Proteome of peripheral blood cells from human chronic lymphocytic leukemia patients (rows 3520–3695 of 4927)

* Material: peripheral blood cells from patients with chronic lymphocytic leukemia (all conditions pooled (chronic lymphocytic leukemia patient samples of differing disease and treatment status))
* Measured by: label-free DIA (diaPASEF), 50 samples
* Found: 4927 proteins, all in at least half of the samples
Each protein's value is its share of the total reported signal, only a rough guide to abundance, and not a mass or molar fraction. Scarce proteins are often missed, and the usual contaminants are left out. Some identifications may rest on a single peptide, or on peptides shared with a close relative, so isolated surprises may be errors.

| gene name | accession | protein name | share (ppm) | seen in |
| --- | --- | --- | --- | --- |
| ACP2 | P11117 | Lysosomal acid phosphatase | 30 | 45/50 |
| PELO | Q9BRX2 | Protein pelota homolog | 30 | 42/50 |
| COMT | P21964 | Catechol O-methyltransferase | 30 | 50/50 |
| TRIAP1 | O43715 | TP53-regulated inhibitor of apoptosis 1 | 30 | 49/50 |
| RPTOR | Q8N122 | Regulatory-associated protein of mTOR | 30 | 50/50 |
| FNBP4 | Q8N3X1 | Formin-binding protein 4 | 30 | 50/50 |
| AUP1 | Q9Y679 | Lipid droplet-regulating VLDL assembly factor AUP1 | 30 | 48/50 |
| ABLIM1 | O14639 | Actin-binding LIM protein 1 | 30 | 49/50 |
| SLC3A2 | P08195 | Amino acid transporter heavy chain SLC3A2 | 30 | 50/50 |
| CD6 | P30203 | T-cell differentiation antigen CD6 | 30 | 50/50 |
| ARL8B | Q9NVJ2 | ADP-ribosylation factor-like protein 8B | 30 | 49/50 |
| MRPS16 | Q9Y3D3 | Small ribosomal subunit protein bS16m | 30 | 49/50 |
| MPST | P25325 | 3-mercaptopyruvate sulfurtransferase | 30 | 50/50 |
| TRAPPC6B | Q86SZ2 | Trafficking protein particle complex subunit 6B | 30 | 49/50 |
| CUSTOS | Q96C57 | Protein CUSTOS | 30 | 50/50 |
| ACY1 | Q03154 | Aminoacylase-1 | 30 | 48/50 |
| NEMP1 | O14524 | Nuclear envelope integral membrane protein 1 | 30 | 50/50 |
| MED11 | Q9P086 | Mediator of RNA polymerase II transcription subunit 11 | 30 | 50/50 |
| TTC4 | O95801 | Tetratricopeptide repeat protein 4 | 30 | 42/50 |
| TCF25 | Q9BQ70 | Ribosome quality control complex subunit TCF25 | 30 | 50/50 |
| PEX3 | P56589 | Peroxisomal biogenesis factor 3 | 30 | 50/50 |
| MRPL35 | Q9NZE8 | Large ribosomal subunit protein bL35m | 30 | 43/50 |
| CRYZL1 | O95825 | Quinone oxidoreductase-like protein 1 | 30 | 47/50 |
| AP2S1 | P53680 | AP-2 complex subunit sigma | 30 | 43/50 |
| ITGAL | P20701 | Integrin alpha-L | 30 | 50/50 |
| SLU7 | O95391 | Pre-mRNA-splicing factor SLU7 | 30 | 49/50 |
| TTC9 | Q92623 | Tetratricopeptide repeat protein 9A | 30 | 45/50 |
| NDUFAF4 | Q9P032 | NADH dehydrogenase [ubiquinone] 1 alpha subcomplex assembly factor 4 | 30 | 47/50 |
| ZMYND11 | Q15326 | Zinc finger MYND domain-containing protein 11 | 30 | 50/50 |
| CLP1 | Q92989 | Polyribonucleotide 5'-hydroxyl-kinase Clp1 | 30 | 50/50 |
| NIFK | Q9BYG3 | MKI67 FHA domain-interacting nucleolar phosphoprotein | 30 | 49/50 |
| MRPL28 | Q13084 | Large ribosomal subunit protein bL28m | 30 | 49/50 |
| COX15 | Q7KZN9 | Heme A synthase COX15 | 30 | 49/50 |
| TTC9C | Q8N5M4 | Tetratricopeptide repeat protein 9C | 30 | 50/50 |
| KLHL36 | Q8N4N3 | Kelch-like protein 36 | 30 | 49/50 |
| NBAS | A2RRP1 | NBAS subunit of NRZ tethering complex | 30 | 50/50 |
| ELOA | Q14241 | Elongin-A | 30 | 50/50 |
| MAPRE2 | Q15555 | Microtubule-associated protein RP/EB family member 2 | 30 | 50/50 |
| CD55 | P08174 | Complement decay-accelerating factor | 30 | 50/50 |
| HEATR3 | Q7Z4Q2 | HEAT repeat-containing protein 3 | 30 | 44/50 |
| CLC | Q05315 | Galectin-10 | 30 | 45/50 |
| GTF2E1 | P29083 | General transcription factor IIE subunit 1 | 30 | 50/50 |
| WDR48 | Q8TAF3 | WD repeat-containing protein 48 | 29 | 44/50 |
| MALT1 | Q9UDY8 | Mucosa-associated lymphoid tissue lymphoma translocation protein 1 | 29 | 47/50 |
| GGPS1 | O95749 | Geranylgeranyl pyrophosphate synthase | 29 | 50/50 |
| MAP4K2 | Q12851 | Mitogen-activated protein kinase kinase kinase kinase 2 | 29 | 49/50 |
| CDYL | Q9Y232 | Chromodomain Y-like protein | 29 | 49/50 |
| NOL7 | Q9UMY1 | U3 small nucleolar RNA-associated protein NOL7 | 29 | 49/50 |
| CRYM | Q14894 | Ketimine reductase mu-crystallin | 29 | 41/50 |
| FNTA | P49354 | Protein farnesyltransferase/geranylgeranyltransferase type-1 subunit alpha | 29 | 50/50 |
| PICALM | Q13492 | Phosphatidylinositol-binding clathrin assembly protein | 29 | 50/50 |
| CNOT3 | O75175 | CCR4-NOT transcription complex subunit 3 | 29 | 50/50 |
| HLA-E | P13747 | HLA class I histocompatibility antigen, alpha chain E | 29 | 50/50 |
| ZNF346 | Q9UL40 | Zinc finger protein 346 | 29 | 49/50 |
| DCTD | P32321 | Deoxycytidylate deaminase | 29 | 50/50 |
| ERBIN | Q96RT1 | Erbin | 29 | 49/50 |
| RHEB | Q15382 | GTP-binding protein Rheb | 29 | 49/50 |
| INTS9 | Q9NV88 | Integrator complex subunit 9 | 29 | 49/50 |
| MFF | Q9GZY8 | Mitochondrial fission factor | 29 | 50/50 |
| AKAP8L | Q9ULX6 | A-kinase anchor protein 8-like | 29 | 50/50 |
| FBXO30 | Q8TB52 | F-box only protein 30 | 29 | 40/50 |
| MCAT | Q8IVS2 | Malonyl-CoA-acyl carrier protein transacylase, mitochondrial | 29 | 48/50 |
| PPID | Q08752 | Peptidyl-prolyl cis-trans isomerase D | 29 | 50/50 |
| C2CD5 | Q86YS7 | C2 domain-containing protein 5 | 29 | 49/50 |
| GNL3L | Q9NVN8 | Guanine nucleotide-binding protein-like 3-like protein | 29 | 45/50 |
| ERAP2 | Q6P179 | Endoplasmic reticulum aminopeptidase 2 | 29 | 38/50 |
| GGH | Q92820 | Gamma-glutamyl hydrolase | 29 | 49/50 |
| VWA5A | O00534 | von Willebrand factor A domain-containing protein 5A | 29 | 47/50 |
| UBAP1 | Q9NZ09 | Ubiquitin-associated protein 1 | 29 | 38/50 |
| CHD1L | Q86WJ1 | Chromodomain-helicase-DNA-binding protein 1-like | 29 | 50/50 |
| RASA1 | P20936 | Ras GTPase-activating protein 1 | 29 | 50/50 |
| PPP1R21 | Q6ZMI0 | Protein phosphatase 1 regulatory subunit 21 | 29 | 50/50 |
| RAB2B | Q8WUD1 | Ras-related protein Rab-2B | 29 | 50/50 |
| PYCR2 | Q96C36 | Pyrroline-5-carboxylate reductase 2 | 29 | 50/50 |
| NPEPL1 | Q8NDH3 | Probable aminopeptidase NPEPL1 | 29 | 49/50 |
| AHSG | P02765 | Alpha-2-HS-glycoprotein | 29 | 38/50 |
| AFTPH | Q6ULP2 | Aftiphilin | 29 | 50/50 |
| SMYD5 | Q6GMV2 | Protein-lysine N-trimethyltransferase SMYD5 | 29 | 49/50 |
| FARS2 | O95363 | Phenylalanine--tRNA ligase, mitochondrial | 29 | 47/50 |
| ITGA2B | P08514 | Integrin alpha-IIb | 29 | 48/50 |
| DBT | P11182 | Lipoamide acyltransferase component of branched-chain alpha-keto acid dehydrogenase complex, mitochondrial | 29 | 50/50 |
| GGA3 | Q9NZ52 | ADP-ribosylation factor-binding protein GGA3 | 29 | 50/50 |
| MTHFS | P49914 | 5-formyltetrahydrofolate cyclo-ligase | 29 | 48/50 |
| IGF2R | P11717 | Cation-independent mannose-6-phosphate receptor | 29 | 50/50 |
| ALG2 | Q9H553 | Alpha-1,3/1,6-mannosyltransferase ALG2 | 29 | 50/50 |
| COQ3 | Q9NZJ6 | Ubiquinone biosynthesis O-methyltransferase, mitochondrial | 29 | 48/50 |
| AAMP | Q13685 | Angio-associated migratory cell protein | 29 | 50/50 |
| MRPS5 | P82675 | Small ribosomal subunit protein uS5m | 29 | 50/50 |
| PRPF18 | Q99633 | Pre-mRNA-splicing factor 18 | 29 | 46/50 |
| FGB | P02675 | Fibrinogen beta chain | 29 | 50/50 |
| GSDME | O60443 | Gasdermin-E | 29 | 40/50 |
| DNMT1 | P26358 | DNA (cytosine-5)-methyltransferase 1 | 29 | 50/50 |
| EXOC3 | O60645 | Exocyst complex component 3 | 29 | 50/50 |
| TM7SF2 | O76062 | Delta(14)-sterol reductase TM7SF2 | 29 | 44/50 |
| MRPS31 | Q92665 | Small ribosomal subunit protein mS31 | 29 | 50/50 |
| ARFGEF2 | Q9Y6D5 | Brefeldin A-inhibited guanine nucleotide-exchange protein 2 | 29 | 50/50 |
| ZGPAT | Q8N5A5 | Zinc finger CCCH-type with G patch domain-containing protein | 29 | 50/50 |
| RIPK1 | Q13546 | Receptor-interacting serine/threonine-protein kinase 1 | 29 | 50/50 |
| DCAF1 | Q9Y4B6 | DDB1- and CUL4-associated factor 1 | 29 | 49/50 |
| USP15 | Q9Y4E8 | Ubiquitin carboxyl-terminal hydrolase 15 | 29 | 50/50 |
| CUL1 | Q13616 | Cullin-1 | 29 | 50/50 |
| RRP8 | O43159 | Ribosomal RNA-processing protein 8 | 29 | 50/50 |
| CARMIL1 | Q5VZK9 | F-actin-uncapping protein LRRC16A | 29 | 50/50 |
| LILRB1 | Q8NHL6 | Leukocyte immunoglobulin-like receptor subfamily B member 1 | 29 | 48/50 |
| UBL4A | P11441 | Ubiquitin-like protein 4A | 29 | 50/50 |
| KDM3B | Q7LBC6 | Lysine-specific demethylase 3B | 28 | 50/50 |
| PDK1 | Q15118 | [Pyruvate dehydrogenase (acetyl-transferring)] kinase isozyme 1, mitochondrial | 28 | 49/50 |
| NCOA6 | Q14686 | Nuclear receptor coactivator 6 | 28 | 47/50 |
| UBE4B | O95155 | Ubiquitin conjugation factor E4 B | 28 | 50/50 |
| NUDT19 | A8MXV4 | Acyl-coenzyme A diphosphatase NUDT19 | 28 | 48/50 |
| ACSL4 | O60488 | Long-chain-fatty-acid--CoA ligase 4 | 28 | 48/50 |
| VCPIP1 | Q96JH7 | Deubiquitinating protein VCPIP1 | 28 | 50/50 |
| SEPHS2 | Q99611 | Selenide, water dikinase 2 | 28 | 47/50 |
| UBR5 | O95071 | E3 ubiquitin-protein ligase UBR5 | 28 | 50/50 |
| ORC4 | O43929 | Origin recognition complex subunit 4 | 28 | 48/50 |
| TMEM35B | Q8NCS4 | Transmembrane protein 35B | 28 | 41/50 |
| SP1 | P08047 | Transcription factor Sp1 | 28 | 50/50 |
| UBE4A | Q14139 | Ubiquitin conjugation factor E4 A | 28 | 46/50 |
| PDXDC1 | Q6P996 | Pyridoxal-dependent decarboxylase domain-containing protein 1 | 28 | 50/50 |
| AKAP17A | Q02040 | A-kinase anchor protein 17A | 28 | 47/50 |
| TOMM6 | Q96B49 | Mitochondrial import receptor subunit TOM6 homolog | 28 | 45/50 |
| HEXB | P07686 | Beta-hexosaminidase subunit beta | 28 | 50/50 |
| EXOC6 | Q8TAG9 | Exocyst complex component 6 | 28 | 50/50 |
| TDP1 | Q9NUW8 | Tyrosyl-DNA phosphodiesterase 1 | 28 | 47/50 |
| PRG2 | P13727 | Bone marrow proteoglycan | 28 | 49/50 |
| GGA1 | Q9UJY5 | ADP-ribosylation factor-binding protein GGA1 | 28 | 49/50 |
| MAGT1 | Q9H0U3 | Dolichyl-diphosphooligosaccharide--protein glycosyltransferase subunit MAGT1 | 28 | 49/50 |
| EIF2B3 | Q9NR50 | Translation initiation factor eIF2B subunit gamma | 28 | 49/50 |
| ANKFY1 | Q9P2R3 | Rabankyrin-5 | 28 | 50/50 |
| TMEM209 | Q96SK2 | Transmembrane protein 209 | 28 | 50/50 |
| SLC35B2 | Q8TB61 | Adenosine 3'-phospho 5'-phosphosulfate transporter 1 | 28 | 48/50 |
| MRPL45 | Q9BRJ2 | Large ribosomal subunit protein mL45 | 28 | 48/50 |
| TSC22D3 | Q99576 | TSC22 domain family protein 3 | 28 | 44/50 |
| DCLK2 | Q8N568 | Serine/threonine-protein kinase DCLK2 | 28 | 46/50 |
| DNM3 | Q9UQ16 | Dynamin-3 | 28 | 45/50 |
| FAM136A | Q96C01 | Protein FAM136A | 28 | 50/50 |
| QSOX2 | Q6ZRP7 | Sulfhydryl oxidase 2 | 28 | 43/50 |
| TBL2 | Q9Y4P3 | Transducin beta-like protein 2 | 28 | 50/50 |
| CASP4 | P49662 | Caspase-4 | 28 | 50/50 |
| TM9SF4 | Q92544 | Transmembrane 9 superfamily member 4 | 28 | 47/50 |
| DENND2D | Q9H6A0 | DENN domain-containing protein 2D | 28 | 48/50 |
| CIZ1 | Q9ULV3 | Cip1-interacting zinc finger protein | 28 | 49/50 |
| QPCTL | Q9NXS2 | Glutaminyl-peptide cyclotransferase-like protein | 28 | 46/50 |
| POLR2J | P52435 | DNA-directed RNA polymerase II subunit RPB11-a | 28 | 50/50 |
| MIPEP | Q99797 | Mitochondrial intermediate peptidase | 28 | 46/50 |
| POLR1C | O15160 | DNA-directed RNA polymerases I and III subunit RPAC1 | 28 | 50/50 |
| SRPRA | P08240 | Signal recognition particle receptor subunit alpha | 28 | 50/50 |
| CDC16 | Q13042 | Cell division cycle protein 16 homolog | 28 | 50/50 |
| CRYBG1 | Q9Y4K1 | Beta/gamma crystallin domain-containing protein 1 | 28 | 50/50 |
| HLA-H | P01893 | Putative HLA class I histocompatibility antigen, alpha chain H | 28 | 35/50 |
| MED30 | Q96HR3 | Mediator of RNA polymerase II transcription subunit 30 | 28 | 47/50 |
| HOOK3 | Q86VS8 | Protein Hook homolog 3 | 28 | 50/50 |
| VPS11 | Q9H270 | Vacuolar protein sorting-associated protein 11 homolog | 28 | 50/50 |
| CXXC5 | Q7LFL8 | CXXC-type zinc finger protein 5 | 28 | 46/50 |
| CCM2 | Q9BSQ5 | Cerebral cavernous malformations 2 protein | 28 | 50/50 |
| FIBP | O43427 | Acidic fibroblast growth factor intracellular-binding protein | 28 | 46/50 |
| RGS19 | P49795 | Regulator of G-protein signaling 19 | 28 | 44/50 |
| PEX14 | O75381 | Peroxisomal membrane protein PEX14 | 28 | 50/50 |
| VPS28 | Q9UK41 | Vacuolar protein sorting-associated protein 28 homolog | 28 | 50/50 |
| NOP14 | P78316 | Nucleolar protein 14 | 28 | 50/50 |
| CNOT9 | Q92600 | CCR4-NOT transcription complex subunit 9 | 28 | 50/50 |
| HPS6 | Q86YV9 | BLOC-2 complex member HPS6 | 28 | 47/50 |
| IPO4 | Q8TEX9 | Importin-4 | 28 | 49/50 |
| INPP5B | P32019 | Type II inositol 1,4,5-trisphosphate 5-phosphatase | 27 | 50/50 |
| SPTLC2 | O15270 | Serine palmitoyltransferase 2 | 27 | 49/50 |
| ABCD3 | P28288 | ATP-binding cassette sub-family D member 3 | 27 | 50/50 |
| VKORC1L1 | Q8N0U8 | Vitamin K epoxide reductase complex subunit 1-like protein 1 | 27 | 47/50 |
| PADI4 | Q9UM07 | Protein-arginine deiminase type-4 | 27 | 41/50 |
| PBRM1 | Q86U86 | Protein polybromo-1 | 27 | 50/50 |
| TOE1 | Q96GM8 | Target of EGR1 protein 1 | 27 | 50/50 |
| HMGN4 | O00479 | High mobility group nucleosome-binding domain-containing protein 4 | 27 | 33/50 |
| BTD | P43251 | Biotinidase | 27 | 42/50 |
| VPS36 | Q86VN1 | Vacuolar protein-sorting-associated protein 36 | 27 | 50/50 |
| GK | P32189 | Glycerol kinase | 27 | 49/50 |
| F8A1 | P23610 | 40-kDa huntingtin-associated protein | 27 | 50/50 |
| CD14 | P08571 | Monocyte differentiation antigen CD14 | 27 | 45/50 |